## Protein abundance in prostates of hormone-treated adult mice exposed to vehicle in utero and through lactation (1 to 418 of 2927)

Male mice whose mothers received only the vehicle during pregnancy and nursing were later given hormone treatment as adults. The treatment is used to model lower urinary tract dysfunction, in which hormone-driven prostate changes impair bladder outflow. These animals are the controls for offspring exposed during development to the dioxin TCDD, a persistent pollutant that acts through the aryl hydrocarbon receptor. Half of each whole prostate was digested and analysed by label-free mass spectrometry.

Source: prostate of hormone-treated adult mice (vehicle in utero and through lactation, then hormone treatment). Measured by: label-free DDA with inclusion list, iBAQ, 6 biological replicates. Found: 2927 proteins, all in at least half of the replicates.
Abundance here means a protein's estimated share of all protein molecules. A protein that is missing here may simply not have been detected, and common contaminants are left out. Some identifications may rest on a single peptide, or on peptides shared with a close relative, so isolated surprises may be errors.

1. Actg1 Actin, cytoplasmic 2 — 3.3%
2. H4c1 Histone H4 — 2.9%
3. Hbb-b1 Hemoglobin subunit beta-1 — 2.7%
4. Alb Albumin — 2.1%
5. Hba Hemoglobin subunit alpha — 2.1%
6. Svs5 Seminal vesicle secretory protein 5 — 2.1%
7. Spink1 Serine protease inhibitor Kazal-type 1 — 1.9%
8. H2bc4 Histone H2B type 1-C/E/G — 1.8%
9. Sbp Prostatic spermine-binding protein — 1.8%
10. Svs4 Seminal vesicle secretory protein 4 — 1.5%
11. Prdx6 Peroxiredoxin-6 — 1.5%
12. Tgm4 Protein-glutamine gamma-glutamyltransferase 4 — 1.3%
13. H3c2 Histone H3.2 — 1.3%
14. Actc1 Actin, alpha cardiac muscle 1 — 1.2%
15. Akr1b7 Aldo-keto reductase family 1 member B7 — 1.2%
16. Tagln Transgelin — 1.2%
17. Hspa5 Endoplasmic reticulum chaperone BiP — 1.2%
18. H2ac20 Histone H2A type 2-C — 1.1%
19. Tpm2 Tropomyosin beta chain — 0.97%
20. Agr2 Anterior gradient protein 2 homolog — 0.76%
21. Defb50 Beta-defensin 50 — 0.69%
22. Fabp4 Fatty acid-binding protein, adipocyte — 0.67%
23. Cnn1 Calponin-1 — 0.66%
24. Gapdh Glyceraldehyde-3-phosphate dehydrogenase — 0.63%
25. Csrp1 Cysteine and glycine-rich protein 1 — 0.59%
26. Myl6 Myosin light polypeptide 6 — 0.58%
27. Calr Calreticulin — 0.57%
28. Myh11 Myosin-11 — 0.57%
29. Rnase1 Ribonuclease pancreatic — 0.52%
30. Hsp90b1 Endoplasmin — 0.5%
31. Eef1a1 Elongation factor 1-alpha 1 — 0.5%
32. Des Desmin — 0.47%
33. H1-2 Histone H1.2 — 0.47%
34. Ppia Peptidyl-prolyl cis-trans isomerase A — 0.46%
35. Myl9 Myosin regulatory light polypeptide 9 — 0.45%
36. Pdia3 Protein disulfide-isomerase A3 — 0.45%
37. Tpm1 Tropomyosin alpha-1 chain — 0.45%
38. Pate4 Prostate and testis expressed protein 4 — 0.44%
39. S100a6 Protein S100-A6 — 0.43%
40. Prdx1 Peroxiredoxin-1 — 0.43%
41. Svs6 Seminal vesicle secretory protein 6 — 0.42%
42. Myl11 Myosin regulatory light chain 11 — 0.4%, found in 5 of 6
43. Vim Vimentin — 0.4%
44. Pdia4 Protein disulfide-isomerase A4 — 0.39%
45. Krt8 Keratin, type II cytoskeletal 8 — 0.39%
46. Ywhaz 14-3-3 protein zeta/delta — 0.39%
47. Calm3 Calmodulin-3 — 0.38%
48. Ppib Peptidyl-prolyl cis-trans isomerase B — 0.37%
49. Pdia6 Protein disulfide-isomerase A6 — 0.37%
50. P4hb Protein disulfide-isomerase — 0.36%
51. Pigr Polymeric immunoglobulin receptor — 0.35%
52. Tubb4b Tubulin beta-4B chain — 0.34%
53. Akr1b1 Aldo-keto reductase family 1 member B1 — 0.34%
54. Hspa8 Heat shock cognate 71 kDa protein — 0.34%
55. Aldoa Fructose-bisphosphate aldolase A — 0.34%
56. B2m Beta-2-microglobulin — 0.33%
57. Dstn Destrin — 0.33%
58. Nme1 Nucleoside diphosphate kinase A — 0.31%
59. Rplp2 Large ribosomal subunit protein P2 — 0.3%
60. Dbi Acyl-CoA-binding protein — 0.3%
61. Pebp1 Phosphatidylethanolamine-binding protein 1 — 0.29%
62. Ywhae 14-3-3 protein epsilon — 0.29%
63. Pbsn Probasin — 0.28%
64. Mdh1 Malate dehydrogenase, cytoplasmic — 0.27%
65. Ldha L-lactate dehydrogenase A chain — 0.27%
66. Gstm2 Glutathione S-transferase Mu 2 — 0.27%
67. Tuba1c Tubulin alpha-1C chain — 0.26%
68. Hsp90ab1 Heat shock protein HSP 90-beta — 0.26%
69. Pkm Pyruvate kinase PKM — 0.26%
70. H1-0 Histone H1.0 — 0.25%
71. Sod1 Superoxide dismutase [Cu-Zn] — 0.25%
72. Atp5f1a ATP synthase F(1) complex subunit alpha, mitochondrial — 0.24%
73. Pfn1 Profilin-1 — 0.24%
74. Ckm Creatine kinase M-type — 0.24%
75. Apoa1 Apolipoprotein A-I — 0.24%
76. Eno1 Alpha-enolase — 0.24%
77. Krt19 Keratin, type I cytoskeletal 19 — 0.23%
78. Cbr2 Carbonyl reductase [NADPH] 2 — 0.23%
79. Myh4 Myosin-4 — 0.22%
80. Ren1 Renin-1 — 0.22%
81. Tcaf3 TRPM8 channel-associated factor 3 — 0.22%
82. Svs3a Seminal vesicle secretory protein 3A — 0.22%
83. Mdh2 Malate dehydrogenase, mitochondrial — 0.22%
84. Rps27a Ubiquitin-ribosomal protein eS31 fusion protein — 0.21%
85. Lgals1 Galectin-1 — 0.21%
86. Myl1 Myosin light chain 1/3, skeletal muscle isoform — 0.21%, found in 5 of 6
87. Tf Serotransferrin — 0.21%
88. Ptma Prothymosin alpha — 0.2%
89. Serpina1a Alpha-1-antitrypsin 1-1 — 0.2%
90. Atp5f1b ATP synthase F(1) complex catalytic subunit beta, mitochondrial — 0.2%
91. Tpi1 Triosephosphate isomerase — 0.2%
92. Txn Thioredoxin — 0.19%
93. Rps14 Small ribosomal subunit protein uS11 — 0.19%
94. Clu Clusterin — 0.19%
95. Ca3 Carbonic anhydrase 3 — 0.19%
96. Cst3 Cystatin-C — 0.18%
97. Gsn Gelsolin — 0.18%
98. Slc25a4 ADP/ATP translocase 1 — 0.18%
99. Flna Filamin-A — 0.18%
100. Ezr Ezrin — 0.18%
101. Park7 Parkinson disease protein 7 homolog — 0.18%
102. Anxa2 Annexin A2 — 0.18%
103. Pgk1 Phosphoglycerate kinase 1 — 0.18%
104. Rpl22 Large ribosomal subunit protein eL22 — 0.17%
105. Pvalb Parvalbumin alpha — 0.16%
106. Mb Myoglobin — 0.16%, found in 3 of 6
107. Zfpl1 Zinc finger protein-like 1 — 0.15%
108. Rps28 Small ribosomal subunit protein eS28 — 0.15%
109. Rps6 Small ribosomal subunit protein eS6 — 0.15%
110. Serpine2 Glia-derived nexin — 0.15%
111. Rps25 Small ribosomal subunit protein eS25 — 0.15%
112. Rpl7a Large ribosomal subunit protein eL8 — 0.15%
113. Rpl36 Large ribosomal subunit protein eL36 — 0.15%
114. Rps27 Small ribosomal subunit protein eS27 — 0.14%
115. Ckb Creatine kinase B-type — 0.14%
116. Rab1a Ras-related protein Rab-1A — 0.14%
117. Cfl1 Cofilin-1 — 0.14%
118. Glul Glutamine synthetase — 0.14%
119. Rps12 Small ribosomal subunit protein eS12 — 0.14%
120. Arhgdia Rho GDP-dissociation inhibitor 1 — 0.13%
121. Fabp5 Fatty acid-binding protein 5 — 0.13%
122. Rpl18 Large ribosomal subunit protein eL18 — 0.13%
123. Gstm1 Glutathione S-transferase Mu 1 — 0.13%
124. Tkt Transketolase — 0.13%
125. Rpl12 Large ribosomal subunit protein uL11 — 0.13%
126. Eif5a Eukaryotic translation initiation factor 5A-1 — 0.13%
127. Anxa6 Annexin A6 — 0.13%
128. Fkbp2 Peptidyl-prolyl cis-trans isomerase FKBP2 — 0.13%
129. Rpl23a Large ribosomal subunit protein uL23 — 0.12%
130. Crisp1 Cysteine-rich secretory protein 1 — 0.12%
131. Rpl13 Large ribosomal subunit protein eL13 — 0.12%
132. Prdx2 Peroxiredoxin-2 — 0.12%
133. Ctsd Cathepsin D — 0.12%
134. Rps18 Small ribosomal subunit protein uS13 — 0.12%
135. H1-4 Histone H1.4 — 0.12%
136. Rps9 Small ribosomal subunit protein uS4 — 0.11%
137. Rpsa Small ribosomal subunit protein uS2 — 0.11%
138. Hnrnpa2b1 Heterogeneous nuclear ribonucleoproteins A2/B1 — 0.11%
139. Gng12 Guanine nucleotide-binding protein G(I)/G(S)/G(O) subunit gamma-12 — 0.11%
140. Eef2 Elongation factor 2 — 0.11%
141. Manf Mesencephalic astrocyte-derived neurotrophic factor — 0.11%
142. Aco2 Aconitate hydratase, mitochondrial — 0.11%
143. Anxa4 Annexin A4 — 0.11%
144. Rps8 Small ribosomal subunit protein eS8 — 0.11%
145. Acaa2 3-ketoacyl-CoA thiolase, mitochondrial — 0.11%
146. Serpina3k Serine protease inhibitor A3K — 0.11%
147. Adh1 Alcohol dehydrogenase 1 — 0.11%
148. Aldh2 Aldehyde dehydrogenase, mitochondrial — 0.11%
149. Pgrmc1 Membrane-associated progesterone receptor component 1 — 0.11%
150. Vcp Transitional endoplasmic reticulum ATPase — 0.11%
151. Cox6c Cytochrome c oxidase subunit 6C — 0.11%
152. Ttr Transthyretin — 0.11%
153. Rcn1 Reticulocalbin-1 — 0.11%
154. Atp2a1 Sarcoplasmic/endoplasmic reticulum calcium ATPase 1 — 0.1%
155. Fkbp1a Peptidyl-prolyl cis-trans isomerase FKBP1A — 0.1%
156. Dbt Lipoamide acyltransferase component of branched-chain alpha-keto acid dehydrogenase complex, mitochondrial — 0.1%
157. Krt18 Keratin, type I cytoskeletal 18 — 0.1%
158. Prdx5 Peroxiredoxin-5, mitochondrial — 0.1%
159. Cox4i1 Cytochrome c oxidase subunit 4 isoform 1, mitochondrial — 0.098%
160. Cycs Cytochrome c, somatic — 0.098%
161. Cyb5a Cytochrome b5 — 0.096%
162. Myl3 Myosin light chain 3 — 0.096%
163. Rpl14 Large ribosomal subunit protein eL14 — 0.095%
164. Igkc Immunoglobulin kappa constant — 0.094%
165. Atox1 Copper transport protein ATOX1 — 0.092%
166. Dad1 Dolichyl-diphosphooligosaccharide--protein glycosyltransferase subunit DAD1 — 0.092%
167. Cox5b Cytochrome c oxidase subunit 5B, mitochondrial — 0.092%
168. Cdcp3 Putative DMBT1-like protein — 0.092%
169. Taldo1 Transaldolase — 0.091%
170. Rhoa Transforming protein RhoA — 0.091%
171. Rps20 Small ribosomal subunit protein uS10 — 0.09%
172. Rpl7 Large ribosomal subunit protein uL30 — 0.09%
173. Rack1 Small ribosomal subunit protein RACK1 — 0.09%
174. Rps15a Small ribosomal subunit protein uS8 — 0.09%
175. Pcp4 Calmodulin regulator protein PCP4 — 0.09%
176. Fau Ubiquitin-like FUBI-ribosomal protein eS30 fusion protein — 0.09%
177. Etfb Electron transfer flavoprotein subunit beta — 0.089%
178. Mtatp8 ATP synthase F(0) complex subunit 8 — 0.089%
179. Rps11 Small ribosomal subunit protein uS17 — 0.089%
180. Rplp0 Large ribosomal subunit protein uL10 — 0.089%
181. Rpl19 Large ribosomal subunit protein eL19 — 0.089%
182. Rps21 Small ribosomal subunit protein eS21 — 0.089%
183. Rps3 Small ribosomal subunit protein uS3 — 0.088%
184. Rps4x Small ribosomal subunit protein eS4 — 0.087%
185. Rac1 Ras-related C3 botulinum toxin substrate 1 — 0.087%
186. Rpl10 Large ribosomal subunit protein uL16 — 0.086%
187. Hnrnpk Heterogeneous nuclear ribonucleoprotein K — 0.086%
188. Eno3 Beta-enolase — 0.085%
189. Rpl35 Large ribosomal subunit protein uL29 — 0.085%
190. Anxa5 Annexin A5 — 0.085%
191. Nucb2 Nucleobindin-2 — 0.085%
192. Erp44 Endoplasmic reticulum resident protein 44 — 0.085%
193. Rps19 Small ribosomal subunit protein eS19 — 0.085%
194. Hyou1 Hypoxia up-regulated protein 1 — 0.084%
195. Actn4 Alpha-actinin-4 — 0.084%
196. Lmna Prelamin-A/C — 0.084%
197. Tcaf2 TRPM8 channel-associated factor 2 — 0.084%
198. Ufm1 Ubiquitin-fold modifier 1 — 0.083%
199. Cav1 Caveolin-1 — 0.082%
200. Rpl23 Large ribosomal subunit protein uL14 — 0.082%
201. Vdac1 Non-selective voltage-gated ion channel VDAC1 — 0.082%
202. Rps3a Small ribosomal subunit protein eS1 — 0.082%
203. Etfa Electron transfer flavoprotein subunit alpha, mitochondrial — 0.082%
204. Hmgb1 High mobility group protein B1 — 0.082%
205. Rps13 Small ribosomal subunit protein uS15 — 0.081%
206. Rpl13a Large ribosomal subunit protein uL13 — 0.081%
207. Ahsg Alpha-2-HS-glycoprotein — 0.081%
208. Dnajc3 DnaJ homolog subfamily C member 3 — 0.081%
209. Atp5f1d ATP synthase F(1) complex subunit delta, mitochondrial — 0.081%
210. Atp5me ATP synthase F(0) complex subunit e, mitochondrial — 0.081%
211. Rpl4 Large ribosomal subunit protein uL4 — 0.08%
212. Rpl11 Large ribosomal subunit protein uL5 — 0.08%
213. Anxa1 Annexin A1 — 0.08%
214. Atp5pf ATP synthase peripheral stalk subunit F6, mitochondrial — 0.08%
215. Pgam2 Phosphoglycerate mutase 2 — 0.079%
216. Rpl28 Large ribosomal subunit protein eL28 — 0.079%
217. Rpl35a Large ribosomal subunit protein eL33 — 0.078%
218. Rpl5 Large ribosomal subunit protein uL18 — 0.078%
219. Nme2 Nucleoside diphosphate kinase B — 0.078%
220. Pcbp1 Poly(rC)-binding protein 1 — 0.077%
221. Cs Citrate synthase, mitochondrial — 0.076%
222. Hspe1 10 kDa heat shock protein, mitochondrial — 0.076%
223. Myh1 Myosin-1 — 0.076%
224. Rpl24 Large ribosomal subunit protein eL24 — 0.076%
225. Pgam1 Phosphoglycerate mutase 1 — 0.075%
226. Rps7 Small ribosomal subunit protein eS7 — 0.075%
227. Aldh1a1 Aldehyde dehydrogenase 1A1 — 0.075%
228. Vcl Vinculin — 0.075%
229. Fasn Fatty acid synthase — 0.075%
230. Rpl26 Large ribosomal subunit protein uL24 — 0.075%
231. Hspb1 Heat shock protein beta-1 — 0.074%
232. Got2 Aspartate aminotransferase, mitochondrial — 0.073%
233. Ptms Parathymosin — 0.073%
234. Rpl34 Large ribosomal subunit protein eL34 — 0.073%
235. Eif4a1 Eukaryotic initiation factor 4A-I — 0.073%
236. Rab4a Ras-related protein Rab-4A — 0.073%
237. Sec61b Protein transport protein Sec61 subunit beta — 0.073%
238. Rpl6 Large ribosomal subunit protein eL6 — 0.072%
239. Defb1 Beta-defensin 1 — 0.072%
240. Slc25a5 ADP/ATP translocase 2 — 0.072%
241. Rps2 Small ribosomal subunit protein uS5 — 0.072%
242. Rpl30 Large ribosomal subunit protein eL30 — 0.072%
243. Uqcrc2 Cytochrome b-c1 complex subunit 2, mitochondrial — 0.072%
244. H1-3 Histone H1.3 — 0.071%
245. Rps17 Small ribosomal subunit protein eS17 — 0.071%
246. Ddt D-dopachrome decarboxylase — 0.071%
247. Mup2 Major urinary protein 2 — 0.07%
248. Rpl31 Large ribosomal subunit protein eL31 — 0.07%
249. Arf5 ADP-ribosylation factor 5 — 0.07%
250. Atp1a1 Sodium/potassium-transporting ATPase subunit alpha-1 — 0.07%
251. Lum Lumican — 0.07%
252. Npc2 NPC intracellular cholesterol transporter 2 — 0.07%
253. Serpinb6 Serpin B6 — 0.069%
254. Ptges Prostaglandin E synthase — 0.069%
255. Crip1 Cysteine-rich protein 1 — 0.069%
256. Cox7a2 Cytochrome c oxidase subunit 7A2, mitochondrial — 0.069%
257. Gpi Glucose-6-phosphate isomerase — 0.068%
258. Gnb1 Guanine nucleotide-binding protein G(I)/G(S)/G(T) subunit beta-1 — 0.068%
259. Rps5 Small ribosomal subunit protein uS7 — 0.068%
260. Sord Sorbitol dehydrogenase — 0.068%
261. Msmb Beta-microseminoprotein — 0.068%
262. Hint1 Adenosine 5'-monophosphoramidase HINT1 — 0.068%
263. Fhl1 Four and a half LIM domains protein 1 — 0.068%
264. Hmgn2 Non-histone chromosomal protein HMG-17 — 0.067%
265. Ywhag 14-3-3 protein gamma — 0.067%
266. Uqcrc1 Cytochrome b-c1 complex subunit 1, mitochondrial — 0.067%
267. Tpm3 Tropomyosin alpha-3 chain — 0.066%
268. Gstp1 Glutathione S-transferase P 1 — 0.066%
269. Tmed10 Transmembrane emp24 domain-containing protein 10 — 0.066%
270. Plac8 Placenta-specific gene 8 protein — 0.065%
271. Rpl18a Large ribosomal subunit protein eL20 — 0.064%
272. Rps26 Small ribosomal subunit protein eS26 — 0.063%
273. Cavin1 Caveolae-associated protein 1 — 0.063%
274. Rap1b Ras-related protein Rap-1b — 0.063%
275. Erp29 Endoplasmic reticulum resident protein 29 — 0.063%
276. Hspd1 60 kDa heat shock protein, mitochondrial — 0.063%
277. Rpl8 Large ribosomal subunit protein uL2 — 0.063%
278. Rpl3 Large ribosomal subunit protein uL3 — 0.063%
279. H1-5 Histone H1.5 — 0.062%
280. Vdac2 Non-selective voltage-gated ion channel VDAC2 — 0.062%
281. Rps16 Small ribosomal subunit protein uS9 — 0.062%
282. Acta1 Actin, alpha skeletal muscle — 0.061%
283. Aldh6a1 Methylmalonate-semialdehyde/malonate-semialdehyde dehydrogenase [acylating], mitochondrial — 0.061%
284. Actn1 Alpha-actinin-1 — 0.061%
285. Creld2 Protein disulfide isomerase Creld2 — 0.061%
286. Hpx Hemopexin — 0.061%
287. Rpn1 Dolichyl-diphosphooligosaccharide--protein glycosyltransferase subunit 1 — 0.06%
288. Arf1 ADP-ribosylation factor 1 — 0.06%
289. Col6a1 Collagen alpha-1(VI) chain — 0.06%
290. Eef1d Elongation factor 1-delta — 0.059%
291. Tnni2 Troponin I, fast skeletal muscle — 0.059%, found in 3 of 6
292. Hadha Trifunctional enzyme subunit alpha, mitochondrial — 0.059%
293. Actb Actin, cytoplasmic 1 — 0.059%
294. Rplp1 Large ribosomal subunit protein P1 — 0.059%
295. Atp5po ATP synthase peripheral stalk subunit OSCP, mitochondrial — 0.059%
296. Atp5mk ATP synthase F(0) complex subunit k, mitochondrial — 0.059%
297. Sumo3 Small ubiquitin-related modifier 3 — 0.059%
298. Atp5pd ATP synthase peripheral stalk subunit d, mitochondrial — 0.058%
299. Ca2 Carbonic anhydrase 2 — 0.058%
300. Mif Macrophage migration inhibitory factor — 0.058%
301. Myh9 Myosin-9 — 0.058%
302. Dnajc10 DnaJ homolog subfamily C member 10 — 0.058%
303. Ube2n Ubiquitin-conjugating enzyme E2 N — 0.057%
304. Cox5a Cytochrome c oxidase subunit 5A, mitochondrial — 0.057%
305. Rpl10a Large ribosomal subunit protein uL1 — 0.057%
306. Hadhb Trifunctional enzyme subunit beta, mitochondrial — 0.057%
307. Gpd1 Glycerol-3-phosphate dehydrogenase [NAD(+)], cytoplasmic — 0.056%
308. Hnrnpa3 Heterogeneous nuclear ribonucleoprotein A3 — 0.056%
309. Pgd 6-phosphogluconate dehydrogenase, decarboxylating — 0.056%
310. Prkcsh Glucosidase 2 subunit beta — 0.056%
311. Atp5f1c ATP synthase F(1) complex subunit gamma, mitochondrial — 0.056%
312. Inmt Indolethylamine N-methyltransferase — 0.056%
313. Arf4 ADP-ribosylation factor 4 — 0.056%
314. Wars1 Tryptophan--tRNA ligase, cytoplasmic — 0.056%
315. Psma5 Proteasome subunit alpha type-5 — 0.056%
316. Uqcrb Cytochrome b-c1 complex subunit 7 — 0.055%
317. Mtco2 Cytochrome c oxidase subunit 2 — 0.055%
318. Serpina1d Alpha-1-antitrypsin 1-4 — 0.055%
319. Tmed9 Transmembrane emp24 domain-containing protein 9 — 0.054%
320. Rnh1 Ribonuclease inhibitor — 0.053%
321. Rpl9 Large ribosomal subunit protein uL6 — 0.052%
322. Azgp1 Zinc-alpha-2-glycoprotein — 0.052%
323. Ywhaq 14-3-3 protein theta — 0.052%
324. Rpl32 Large ribosomal subunit protein eL32 — 0.051%
325. Qsox1 Sulfhydryl oxidase 1 — 0.051%
326. Ceacam10 Cell adhesion molecule CEACAM10 — 0.051%
327. Cotl1 Coactosin-like protein — 0.051%
328. Copz1 Coatomer subunit zeta-1 — 0.051%
329. Sh3bgrl Adapter Sh3bgrl — 0.051%
330. Acadl Long-chain specific acyl-CoA dehydrogenase, mitochondrial — 0.051%
331. Spinkl Serine protease inhibitor kazal-like protein, minor form — 0.05%
332. Cisd1 CDGSH iron-sulfur domain-containing protein 1 — 0.05%
333. Gsdma Gasdermin-A — 0.05%
334. Canx Calnexin — 0.049%
335. Rab11b Ras-related protein Rab-11B — 0.049%
336. Rpl27 Large ribosomal subunit protein eL27 — 0.049%
337. Rab6a Ras-related protein Rab-6A — 0.049%
338. Cbr1 Carbonyl reductase [NADPH] 1 — 0.049%
339. Psma7 Proteasome subunit alpha type-7 — 0.049%
340. Rcn2 Reticulocalbin-2 — 0.049%
341. Gpx3 Glutathione peroxidase 3 — 0.048%
342. Hnrnpd Heterogeneous nuclear ribonucleoprotein D0 — 0.048%
343. Dcn Decorin — 0.048%
344. Col6a2 Collagen alpha-2(VI) chain — 0.048%
345. Ywhah 14-3-3 protein eta — 0.048%
346. Eef1g Elongation factor 1-gamma — 0.047%
347. Aldh1a2 Retinal dehydrogenase 2 — 0.047%
348. Apoa2 Apolipoprotein A-II — 0.047%
349. Ndufa4 Cytochrome c oxidase subunit NDUFA4 — 0.047%
350. Tmem258 Dolichyl-diphosphooligosaccharide--protein glycosyltransferase subunit TMEM258 — 0.047%
351. Uba1 Ubiquitin-like modifier-activating enzyme 1 — 0.047%
352. Atp5mj ATP synthase F(0) complex subunit j, mitochondrial — 0.047%
353. Eef1b Elongation factor 1-beta — 0.047%
354. Erh Enhancer of rudimentary homolog — 0.047%
355. Bcap31 B-cell receptor-associated protein 31 — 0.046%
356. Cox7c Cytochrome c oxidase subunit 7C, mitochondrial — 0.046%
357. Rab10 Ras-related protein Rab-10 — 0.046%
358. Dynll2 Dynein light chain 2, cytoplasmic — 0.045%
359. Tmed3 Transmembrane emp24 domain-containing protein 3 — 0.045%
360. Acat1 Acetyl-CoA acetyltransferase, mitochondrial — 0.045%
361. Pygm Glycogen phosphorylase, muscle form — 0.045%
362. Gdi2 Rab GDP dissociation inhibitor beta — 0.045%
363. Mgst1 Microsomal glutathione S-transferase 1 — 0.045%
364. Uqcr10 Cytochrome b-c1 complex subunit 9 — 0.044%
365. Rps10 Small ribosomal subunit protein eS10 — 0.044%
366. Abhd12 Lysophosphatidylserine lipase ABHD12 — 0.044%
367. Tagln2 Transgelin-2 — 0.044%
368. Tgm2 Protein-glutamine gamma-glutamyltransferase 2 — 0.044%
369. Atp1b1 Sodium/potassium-transporting ATPase subunit beta-1 — 0.044%
370. Ogn Mimecan — 0.044%
371. Sar1b Small COPII coat GTPase SAR1B — 0.044%
372. Phgdh D-3-phosphoglycerate dehydrogenase — 0.043%
373. Cdc42 Cell division control protein 42 homolog — 0.043%
374. Cltc Clathrin heavy chain 1 — 0.043%
375. Fuca1 Tissue alpha-L-fucosidase — 0.043%
376. Rpl17 Large ribosomal subunit protein uL22 — 0.043%
377. Cyb5r3 NADH-cytochrome b5 reductase 3 — 0.043%
378. Ppa1 Inorganic pyrophosphatase — 0.043%
379. Tnnt3 Troponin T, fast skeletal muscle — 0.042%, found in 4 of 6
380. Clta Clathrin light chain A — 0.042%
381. Akr1a1 Aldo-keto reductase family 1 member A1 — 0.042%
382. Rab7a Ras-related protein Rab-7a — 0.042%
383. Psmb1 Proteasome subunit beta type-1 — 0.042%
384. Cstb Cystatin-B — 0.042%
385. Rab21 Ras-related protein Rab-21 — 0.042%
386. Tubb5 Tubulin beta-5 chain — 0.041%
387. Atp2a2 Sarcoplasmic/endoplasmic reticulum calcium ATPase 2 — 0.041%
388. S100a10 Protein S100-A10 — 0.041%
389. Ywhab 14-3-3 protein beta/alpha — 0.041%
390. Ahcy Adenosylhomocysteinase — 0.041%
391. Arcn1 Coatomer subunit delta — 0.041%
392. Spcs3 Signal peptidase complex subunit 3 — 0.041%
393. Cox6b1 Cytochrome c oxidase subunit 6B1 — 0.041%
394. Mmp7 Matrilysin — 0.041%
395. Rpn2 Dolichyl-diphosphooligosaccharide--protein glycosyltransferase subunit 2 — 0.041%
396. Eci1 Enoyl-CoA delta isomerase 1, mitochondrial — 0.04%
397. Rpl21 Large ribosomal subunit protein eL21 — 0.04%
398. Pdlim3 PDZ and LIM domain protein 3 — 0.04%
399. Acsl1 Long-chain-fatty-acid--CoA ligase 1 — 0.04%
400. Atp5mf ATP synthase F(0) complex subunit f, mitochondrial — 0.04%
401. Ctsb Cathepsin B — 0.04%
402. Prdx4 Peroxiredoxin-4 — 0.04%
403. Pmm2 Phosphomannomutase 2 — 0.04%
404. Sfn 14-3-3 protein sigma — 0.04%
405. St13 Hsc70-interacting protein — 0.039%
406. Uqcrfs1 Cytochrome b-c1 complex subunit Rieske, mitochondrial — 0.039%
407. Rpl15 Large ribosomal subunit protein eL15 — 0.039%
408. Clic1 Chloride intracellular channel protein 1 — 0.038%
409. Psma6 Proteasome subunit alpha type-6 — 0.038%
410. Abhd14b Putative protein-lysine deacylase ABHD14B — 0.038%
411. Lasp1 LIM and SH3 domain protein 1 — 0.038%
412. Hspa1b Heat shock 70 kDa protein 1B — 0.038%
413. Npm1 Nucleophosmin — 0.037%
414. Tpt1 Translationally-controlled tumor protein — 0.037%
415. Psma4 Proteasome subunit alpha type-4 — 0.037%
416. Reep5 Receptor expression-enhancing protein 5 — 0.037%
417. Cmpk1 UMP-CMP kinase — 0.037%
418. Ran GTP-binding nuclear protein Ran — 0.037%

Prostate secretory proteins rank high, including prostatic spermine-binding protein, Spink1, transglutaminase 4 and Pate4, alongside smooth-muscle proteins of the fibromuscular stroma such as Myh11, calponin, desmin and transgelin. Seminal vesicle secretory proteins 4, 5 and 6 are also abundant; these may come from the anterior (coagulating) lobe or from adjacent seminal vesicle tissue. Hemoglobin and albumin near the top reflect blood held in the tissue.